# C8A – Complement C8 alpha chain, Macaca mulatta

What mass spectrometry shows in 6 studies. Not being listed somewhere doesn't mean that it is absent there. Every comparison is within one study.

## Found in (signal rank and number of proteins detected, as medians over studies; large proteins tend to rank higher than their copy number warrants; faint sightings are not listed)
  aqueous humor: #110 of 170 (1 study)
  cerebrospinal fluid: #250 of 750 (1 study)
  seminal plasma: #450 of 1600 (1 study)
  carotid artery: #1100 of 4500 (1 study)
  aortic arch: #1400 of 4800 (1 study)
  femoral vein: #1200 of 3300 (1 study)
  ovary: #1400 of 4400 (1 study)
  facial skin: #1500 of 3400 (1 study)
  uterus: #1900 of 4800 (1 study)
  liver: #2100 of 4900 (1 study)
  lung: #2600 of 6200 (1 study)
  heart: #1900 of 3300 (1 study)
  femoral artery: #2000 of 3500 (1 study)
  thyroid gland: #2700 of 5000 (1 study)
  skin of back: #2800 of 5300 (1 study)
  duodenum: #3400 of 5900 (1 study)
  frontal pole: #3500 of 6000 (1 study)
  pituitary gland: #3800 of 7200 (1 study)
  adrenal gland: #4000 of 7100 (1 study)
  fallopian tube: #4000 of 6400 (1 study)

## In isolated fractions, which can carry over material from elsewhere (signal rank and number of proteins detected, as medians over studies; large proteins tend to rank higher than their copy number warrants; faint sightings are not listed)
  blood plasma, depleted of abundant proteins: #46 of 300 (1 study)
  amniotic fluid, depleted of abundant proteins: #140 of 1300 (1 study)

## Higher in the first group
  aortic arch of female rhesus macaques; elderly (23-27 years) vs juvenile (3 years): 11x (n=4)
  aortic arch of female rhesus macaques; elderly (23-27 years) vs young adult (7-8 years): 5.9x (n=4)